**Mus musculus Fam50a – Protein FAM50A [Q9WV03]**

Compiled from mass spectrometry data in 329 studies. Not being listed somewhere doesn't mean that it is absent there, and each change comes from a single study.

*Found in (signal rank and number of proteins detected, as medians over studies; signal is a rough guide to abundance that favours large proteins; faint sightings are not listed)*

bone marrow inflammatory monocytes — no. 680 of 6700 (1 study)
pluripotent stem cells — no. 780 of 7000 (1 study)
BV-2 cells — no. 970 of 6100 (4 studies, 910 to 1300)
GT1-7 cells — no. 830 of 3700 (1 study)
small cell lung cancer cells — no. 1100 of 5700 (1 study)
kidney glomerulus — no. 1300 of 8800 (1 study)
B16 cells — no. 1200 of 5600 (1 study)
Th17 cells — no. 1300 of 6000 (1 study)
immortalized macrophages — no. 1200 of 4900 (1 study)
neural stem cells — no. 1300 of 6000 (2 studies, 560 to 2100)
spermatocytes — no. 1500 of 7000 (1 study)
CGR8 cells — no. 1400 of 6000 (1 study)
mammary tumor cells — no. 980 of 2700 (1 study)
bone marrow — no. 1700 of 7600 (2 studies, 1400 to 1900)
blood progenitor cells — no. 1700 of 8300 (1 study)
head — no. 1500 of 5800 (1 study)
Pfa1 cells — no. 1200 of 4100 (1 study)
mast cells — no. 1600 of 6600 (1 study)
spinal cord neural stem cells — no. 1400 of 5400 (1 study)
posterior presomitic mesoderm — no. 1800 of 7400 (1 study)
CLU177 cells — no. 1300 of 4100 (1 study)
femur — no. 1600 of 6200 (1 study)
AML cells — no. 1500 of 5600 (1 study)
RAW264.7 cells — no. 1500 of 5100 (4 studies, 1100 to 2300)
spinal cord macrophages — no. 1900 of 8400 (1 study)
somites — no. 1800 of 7500 (1 study)
NIH-3T3 cells — no. 1600 of 5700 (5 studies, 1400 to 3400)
Th2 cells — no. 1800 of 7200 (2 studies, 1500 to 2100)
BMA3.1A7 cells — no. 1600 of 5500 (1 study)
spleen B cells — no. 1600 of 5900 (2 studies)
anterior presomitic mesoderm — no. 1800 of 7500 (1 study)
spermatogonia — no. 1700 of 5900 (2 studies, 1400 to 2000)
blastocyst — no. 1400 of 4400 (3 studies)
hypothalamus — no. 1500 of 4600 (2 studies, 610 to 2300)
embryonic cerebral cortex — no. 1700 of 6200 (2 studies, 1100 to 2300)
lymph node T cells — no. 1800 of 7000 (1 study)
ML-1 cells — no. 1900 of 7000 (1 study)
γδT17 cells — no. 1700 of 6100 (1 study)
J774A.1 cells — no. 1700 of 5900 (1 study)
gastruloids — no. 1600 of 5000 (1 study)
bone marrow pro/pre-B cells — no. 1500 of 4200 (1 study)
embryonic fibroblasts — no. 1800 of 6400 (21 studies, middle half 1500 to 3000)
embryonic stem cells — no. 1600 of 5000 (24 studies, middle half 1200 to 1900)
iKras PDAC cells — no. 1700 of 5100 (1 study)
thymus — no. 2000 of 7800 (3 studies, 1000 to 2400)
pre-B cells — no. 1300 of 3000 (2 studies, 1100 to 1400)
E0771 cells — no. 1800 of 6000 (1 study)
liver sinusoidal endothelial cells — no. 1900 of 6500 (1 study)
marginal zone B cells — no. 1700 of 4900 (1 study)
C2C12 cells — no. 1800 of 6100 (2 studies, 1700 to 2000)
splenic marginal zone B cells — no. 1700 of 4900 (1 study)
pelvis — no. 1900 of 6100 (1 study)
CD8+ T cells — no. 1900 of 6600 (11 studies, middle half 1600 to 2300)
retinal progenitor cells — no. 1700 of 4700 (1 study)
pancreatic cancer cells — no. 2000 of 7100 (1 study)
immortalized bone marrow-derived macrophages — no. 1500 of 3900 (4 studies, 1300 to 2000)
forearm bone — no. 1900 of 6400 (1 study)
LM3 cells — no. 1800 of 5800 (1 study)
activated B cells — no. 2100 of 7800 (2 studies, 1900 to 2400)
pancreatic epithelial cells — no. 1800 of 5400 (1 study)
kidney tubules — no. 1900 of 6100 (2 studies)
CD4+ T cells — no. 1900 of 6100 (5 studies, 1300 to 2100)
lung fibroblasts — no. 2100 of 7100 (1 study)
morula — no. 1600 of 4300 (2 studies, 1300 to 2000)
lung tumor — no. 1900 of 5500 (1 study)
activated CD4+ T cells — no. 1700 of 4600 (2 studies)
Ba/F3 cells — no. 1900 of 5300 (2 studies, 1200 to 2500)
renal proximal tubule cells — no. 1200 of 2000 (1 study)
MEF cells — no. 1800 of 5100 (1 study)
cortical GFP-negative cells — no. 1500 of 3200 (1 study)
AML12 cells — no. 1700 of 4100 (3 studies, 1100 to 3400)
glomerulus — no. 2300 of 7400 (2 studies, 2200 to 2300)
B16-F10 cells — no. 2300 of 7400 (1 study)
cultured microglia — no. 2200 of 7000 (1 study)
spleen — no. 2300 of 7500 (9 studies, middle half 1800 to 2300)
MH22a cells — no. 2200 of 6300 (1 study)
intestine — no. 2400 of 7600 (3 studies, 2100 to 4600)
full-grown oocytes — no. 1800 of 4200 (1 study)
IMG microglial cells — no. 2400 of 7700 (2 studies, 1900 to 3000)
CT26 cells — no. 1300 of 2100 (1 study)
alveolar macrophages — no. 1800 of 4000 (1 study)
embryo — no. 2100 of 5400 (2 studies, 1700 to 2400)
bone marrow-derived macrophages — no. 2200 of 6200 (7 studies, 1800 to 3200)
mini-oocytes — no. 2200 of 6000 (1 study)
quadriceps muscle — no. 1600 of 3100 (1 study)
reticulocytes — no. 1500 of 2700 (1 study)
MIN6 cells — no. 2600 of 8300 (1 study)
hepatoma cells — no. 2700 of 8600 (1 study)
reprogrammed hepatocytes — no. 1800 of 3800 (1 study)
leukemia stem cells — no. 2300 of 6100 (2 studies, 1600 to 3000)
T cells — no. 2400 of 6800 (2 studies, 2300 to 2500)
natural killer cells — no. 2000 of 4600 (2 studies, 1900 to 2100)
microglia — no. 2300 of 6100 (8 studies, middle half 1500 to 2900)
neural retina — no. 2400 of 6200 (2 studies, 1800 to 2900)
hematopoietic progenitor cells — no. 2500 of 6600 (1 study)
blood myeloid cells — no. 2400 of 6000 (1 study)
neocortex — no. 2200 of 5100 (1 study)
mIMCD-3 cells — no. 2200 of 5100 (2 studies, 1800 to 2500)
B cells — no. 2400 of 6000 (3 studies, 1500 to 3400)
naive CD4+ T cells — no. 1800 of 3500 (2 studies, 1500 to 2100)
macrophages — no. 2300 of 5500 (2 studies, 2100 to 2500)
tenocytes — no. 2500 of 6200 (1 study)
Hoxb8 progenitor cells — no. 2200 of 4800 (1 study)
MPC3 cells — no. 1600 of 2500 (1 study)
embryo head — no. 2700 of 7400 (1 study)
cortical neurons — no. 2600 of 6900 (3 studies, 1700 to 2900)
paw skin — no. 2700 of 6900 (2 studies, 1200 to 4100)
MutuDC cells — no. 2600 of 6400 (1 study)
activated splenocytes — no. 2300 of 5000 (1 study)
forebrain excitatory neurons — no. 2200 of 4700 (1 study)
naive CD8+ T cells — no. 2200 of 4700 (2 studies, 1800 to 2600)
primary neurons — no. 3100 of 9200 (1 study)
Hoxb8-derived macrophages — no. 2300 of 5100 (2 studies, 2000 to 2600)
Hepa 1-6 cells — no. 2600 of 6100 (2 studies, 2400 to 2800)
primary hepatocytes — no. 2300 of 4900 (2 studies, 1400 to 3200)
bone marrow monocytes — no. 2100 of 4100 (1 study)
spleen T cells — no. 1900 of 3300 (1 study)
kidney medullary cells — no. 2200 of 4200 (1 study)
small intestine — no. 2700 of 6000 (2 studies, 1800 to 3600)
neuroblastoma tumor — no. 3100 of 8200 (2 studies, 2300 to 4000)
muscle stem cells — no. 2600 of 5900 (2 studies, 2500 to 2700)
heart — no. 2700 of 6000 (2 studies, 1800 to 3600)
T-cell blasts — no. 2300 of 4100 (1 study)
podocytes — no. 3100 of 7400 (1 study)
retina — no. 2600 of 5300 (8 studies, middle half 2000 to 2900)
hepatocytes — no. 2900 of 6600 (3 studies, 2300 to 4100)
bone marrow neutrophils — no. 2400 of 4200 (1 study)
spinal cord stem cell cultures — no. 3200 of 7700 (1 study)
cytotoxic T cells — no. 3000 of 6600 (5 studies, 2600 to 3400)
pancreas — no. 3200 of 7400 (2 studies, 3100 to 3300)
lung adenocarcinoma cells — no. 2800 of 5500 (1 study)
epididymal white adipose tissue — no. 3000 of 6200 (3 studies, 3000 to 5000)
calvaria — no. 2600 of 4600 (1 study)
Paneth cells (Mus musculus with Salmonella enterica) — no. 2600 of 4600 (1 study)
glomerular endothelial cells — no. 2400 of 4000 (1 study)
large intestine — no. 3300 of 7300 (1 study)
cortical cultures (Mus musculus with Human alphaherpesvirus 1) — no. 2500 of 4100 (1 study)
cortical cultures — no. 2500 of 4200 (1 study)
glomeruli — no. 3900 of 9700 (1 study)
ovary — no. 3300 of 6900 (2 studies, 3200 to 3300)
LLC cells — no. 2900 of 5500 (1 study)
kidney — no. 3400 of 6800 (7 studies, 2100 to 4100)
N9 microglia — no. 3300 of 6300 (1 study)
Paneth cells — no. 2800 of 4600 (1 study)
peritoneal exudate cells — no. 2900 of 4700 (1 study)
preosteoclasts — no. 3100 of 5600 (1 study)
peritoneal macrophages — no. 3500 of 6800 (1 study)
lineage-negative bone marrow cells — no. 2700 of 4000 (1 study)
fibroblasts — no. 3900 of 7900 (1 study)
peritoneal mast cells — no. 3000 of 4700 (1 study)
skeletal muscle — no. 3800 of 7500 (2 studies, 3000 to 4600)
testis — no. 4100 of 8400 (3 studies, 3700 to 5300)
cardiac outflow tract — no. 3500 of 6200 (1 study)
forebrain — no. 3800 of 7600 (1 study)
colon (Mus musculus with Citrobacter rodentium) — no. 3000 of 4700 (1 study)
cerebellum — no. 3500 of 6000 (3 studies, 3200 to 4100)
liver — no. 3500 of 6200 (26 studies, middle half 2900 to 4100)
intestinal organoids — no. 3300 of 5300 (2 studies, 2700 to 3900)
pancreatic islets — no. 4200 of 8500 (2 studies, 3200 to 5100)
gonadal adipose tissue — no. 3800 of 6400 (1 study)
NSC-34 cells — no. 3700 of 6300 (1 study)
left ventricle — no. 3400 of 4900 (1 study)
colon — no. 4500 of 8800 (3 studies, 4200 to 5100)
hippocampal neurons — no. 4300 of 8000 (1 study)
subcutaneous white adipose tissue — no. 4100 of 7100 (2 studies, 3800 to 4400)
stomach — no. 4300 of 7700 (3 studies, 3800 to 5300)
pancreatic cancer organoids — no. 3500 of 5100 (1 study)
MII oocytes — no. 3600 of 5200 (2 studies)
primary myoblasts — no. 3900 of 6000 (1 study)
round spermatids — no. 4200 of 7000 (1 study)
visceral adipose tissue — no. 4800 of 8700 (1 study)
brown adipose tissue — no. 4600 of 7900 (1 study)
hippocampus — no. 4200 of 6700 (6 studies, 3200 to 4600)
diaphragm — no. 4000 of 6100 (1 study)
cerebral cortex — no. 4300 of 7000 (3 studies, 3100 to 4300)
lung — no. 4200 of 6600 (7 studies, 2300 to 6100)
intestinal epithelial cells — no. 4500 of 7300 (1 study)
adipose tissue — no. 4300 of 6500 (1 study)
splenic red pulp macrophages — no. 4200 of 6400 (1 study)
brain — no. 4700 of 7800 (7 studies, 770 to 4900)
colon epithelial cells — no. 4400 of 6800 (3 studies, 2500 to 4600)
brain endothelial cells — no. 4700 of 7200 (1 study)
gonadal white adipocytes — no. 4900 of 7600 (1 study)
subcutaneous adipose tissue — no. 5300 of 8700 (1 study)
thoracic aorta — no. 5000 of 7900 (1 study)

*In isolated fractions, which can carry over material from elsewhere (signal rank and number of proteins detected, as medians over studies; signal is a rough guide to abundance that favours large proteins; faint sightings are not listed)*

brain endothelial cells, extracellular vesicles — no. 45 of 4900 (1 study)
hepatic stellate cells, membranes — no. 570 of 3900 (1 study)
hepatic stellate cells, cytosol — no. 520 of 3100 (1 study)
early differentiated embryonic stem cells, chromatin — no. 820 of 4200 (1 study)
embryonic stem cells, chromatin — no. 760 of 3500 (3 studies, 570 to 880)
GT1-7 cells, light organelle pellet — no. 830 of 3500 (1 study)
MH-S cells, extracellular vesicles — no. 940 of 4300 (1 study)
embryonic stem cells, nucleus — no. 1100 of 5400 (2 studies, 890 to 1300)
epiblast stem cells, chromatin — no. 920 of 4000 (1 study)
kidney, nuclear extract — no. 1400 of 7200 (1 study)
C2C12 cells, cytoplasm — no. 1600 of 6900 (1 study)
brain microvessels, microvascular fragments — no. 2000 of 9100 (1 study)
liver, nuclear extract — no. 1700 of 6500 (1 study)
bone marrow, cytoplasm — no. 2100 of 7300 (1 study)

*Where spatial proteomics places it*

endoplasmic reticulum (UniProt gives nucleus) — cortical neurons, primary neurons

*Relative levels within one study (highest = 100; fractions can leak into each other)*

thymus 100, spleen 32, lung 12
blastocyst 100, morula 62, 8-cell embryo 54, 4-cell embryo 23, down to late 1-cell embryo 19
BV-2 cells 100, microglia 72, cultured microglia 28
bone marrow 100, spleen 80, kidney 61, liver 54, down to brain 30
cerebellum 100, olfactory bulb 94, septum 75, tectum 66, down to striatum 46
fractions of 4T1 cells: motile vesicles 100, blebbisomes 45, large extracellular vesicles 38, 2800 g pellet 27, down to small extracellular vesicles 20

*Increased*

8-cell embryo vs 4-cell embryo, in mouse oocytes and preimplantation embryos: 2x (n=3)
activated vs naive, in primary B cells from mouse lymph nodes: 1.9x (n=3)
blastocyst vs full-grown oocyte, in blastocysts from C57BL/6J female x PWK/PhJ male mice, cultured in vitro from 8-cell embryos vs full-grown oocytes of C57BL/6J female mice: quantified only in Blastocyst (n=2)
sorafenib vs DMSO, in C2C12 mouse myotubes: 1.7x (n=3)
10 µM remdesivir vs infected DMSO control, in mouse H2.35 liver epithelial cells: 1.6x (n=3)
6-AN/Cys@ZIF-8 (24 h) vs untreated, in mouse Hepa1-6 hepatoma cells: 1.6x (n=4)
wild-type Citrobacter rodentium infection vs uninfected, in intestinal epithelial cells isolated from the colon of mice: 1.3x (n=2)
CCl4 vs olive oil control, in liver of male C57BL/6 mice: 1.3x (n=3)
cerulein-induced acute pancreatitis vs sham, in pancreas of mice: 1.8x (n=6)
24 h 2D culture of primary hepatocytes vs whole liver, in primary hepatocytes isolated from liver of adult male C57BL/6NTac mice and 2D-cultured vs liver of adult male C57BL/6NTac mice: 2.4x (n=8)
Pkp2 conditional knockout vs control, in right ventricle of mice: 1.5x (n=5)
round spermatids vs late diplotene spermatocytes, in sorted male germ cells from mouse testis: 1.8x (n=3)

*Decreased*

TLR9 ligand added vs none, in wild-type B cells stimulated with anti-IgM and anti-CD40, in splenic CD23+ B cells from mice, purified and stimulated in vitro: 1.3x (n=4)
TLR9 ligand added vs none, in Rock1 knockout B cells stimulated with anti-IgM and anti-CD40, in splenic CD23+ B cells from mice, purified and stimulated in vitro: 1.4x (n=4)
Compound 27 Elovl1 inhibitor (7 days) vs vehicle, in membrane fraction of bone marrow cells from INR leukemic mice co-cultured with bone marrow endothelial cells: 1.5x (n=3)
leukemia with heterozygous mutant IL7R vs control pro/pre-B cells, in sorted CD45-intermediate B220-intermediate IgM-negative pro- and pre-B cell precursors from bone marrow of mice: 1.7x (n=3)
leukemia with homozygous mutant IL7R vs control pro/pre-B cells, in sorted CD45-intermediate B220-intermediate IgM-negative pro- and pre-B cell precursors from bone marrow of mice: 1.5x (n=3)
CYLD-deficient vs wild-type, day 3 of reprogramming, in mouse embryonic fibroblasts and early iPSC colonies during reprogramming with Yamanaka factors: 1.8x (n=3)
CYLD-deficient vs wild-type, day 4 of reprogramming, in mouse embryonic fibroblasts and early iPSC colonies during reprogramming with Yamanaka factors: 1.7x (n=3)
XO vs XX wild type, in female 1.8 XX mouse embryonic stem cells: 1.8x (n=6)
day 4 neutrophils vs day 0 progenitors, control cells, in neutrophils differentiated from mouse Hoxb8 cells for 4 days vs mouse Hoxb8 cell-derived progenitors, before differentiation: 1.6x (n=3)
differentiated enterocyte-like state (Wnt inhibition with IWP-2) vs crypt-like state (Wnt stimulation with CHIR99021), in mini-gut organoids grown from mouse Lgr5+ intestinal stem cells in Matrigel: 1.5x (n=3)
differentiated (Wnt inhibition, IWP-2) vs crypt-like (Wnt stimulation, CHIR99021), in mini-gut organoids grown in Matrigel from mouse Lgr5+ intestinal stem cells: 1.5x (n=3)
32 °C vs 37 °C, both in 350 mOsm/l medium, in quiescent primary lung fibroblasts from mice, grown to confluence in culture: 1.4x (n=2)
poly(I:C) (10 µg/ml, 24 h) vs untrained, in macrophages differentiated in culture from mouse Hoxb8 progenitors with M-CSF: 1.9x (n=4)
zygotene vs leptotene spermatocytes, in sorted male germ cells from mouse testis: 2x (n=3)
early pachytene vs zygotene spermatocytes, in sorted male germ cells from mouse testis: 2.3x (n=3)

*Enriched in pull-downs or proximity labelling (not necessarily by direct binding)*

APEX2-CDK3 proximity labeling vs control AAV, in biotin-phenol proximity-labeled streptavidin pull-downs from AAV-infected primary mouse cortical neurons: quantified only in APEX2-CDK3 (n=3)
EdU pulse vs DMSO control, harvested immediately, in streptavidin pull-downs of EdU-labelled DNA-bound proteins from murine polyomavirus-infected C57 mouse embryonic fibroblasts: 9.7x (n=5)
EdU pulse-chase (2 h) vs DMSO control with 2 h chase, in streptavidin pull-downs of EdU-labelled DNA-bound proteins from murine polyomavirus-infected C57 mouse embryonic fibroblasts: 3.8x (n=5)
BIN1 isoform 1-TurboID vs cytosolic TurboID proximity labeling, in streptavidin pull-downs of TurboID-biotinylated proteins from mouse N2a neuroblastoma cells stably expressing TurboID, labelled with 50 µM biotin for 30 min: 2.5x (n=3)

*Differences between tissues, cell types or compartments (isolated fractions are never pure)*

MoVes vs small EVs, in extracellular vesicles from mouse 4T1 breast cancer cells: 4.6x higher (n=3)
MoVes vs large EVs, in extracellular vesicles from mouse 4T1 breast cancer cells: 2.3x higher (n=3)
cerebellum vs frontal cortex, in Mus musculus: 1.8x higher (n=8)
GFP-positive interneurons vs GFP-negative cells, both from sham mice, in Mus musculus: 2.4x lower (n=6)
kidney vs brain, in Mus musculus: 1.5x higher (n=2)
liver vs brain, in Mus musculus: 1.6x higher (n=2)
lung vs liver, ZT7, in Mus musculus nuclear extract: 1.8x lower (n=3)
podocytes vs endothelial cells, in Mus musculus: 2x lower (n=5)
thymus vs spleen, in Mus musculus: 2.6x higher (n=3)